ura1 Multifunctional protein ura1 in Schizosaccharomyces pombe [Q09794]

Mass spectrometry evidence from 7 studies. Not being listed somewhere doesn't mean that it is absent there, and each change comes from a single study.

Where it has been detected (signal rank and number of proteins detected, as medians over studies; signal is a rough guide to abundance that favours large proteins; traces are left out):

* cultured cells  no. 110 of 1800 (4 studies, 14 to 200)

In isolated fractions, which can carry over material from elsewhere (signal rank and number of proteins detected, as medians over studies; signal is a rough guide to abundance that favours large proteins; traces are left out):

* cultured cells, culture medium  no. 320 of 2800 (1 study)

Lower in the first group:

* Schizosaccharomyces pombe whole-cell lysates | phosphate-free medium for 4 h vs before starvation | 1.5×
* Schizosaccharomyces pombe whole-cell lysates | phosphate-free medium for 8 h vs before starvation | 1.9×
* Schizosaccharomyces pombe whole-cell lysates | phosphate-free medium for 12 h vs before starvation | 2×
* Schizosaccharomyces pombe whole-cell lysates | phosphate-free medium for 24 h vs before starvation | 2.3×

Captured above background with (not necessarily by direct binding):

* anti-GFP pull-downs from Schizosaccharomyces pombe cells | Epe1ΔN150-GFP pull-down vs untagged control | 2.7× (n=3)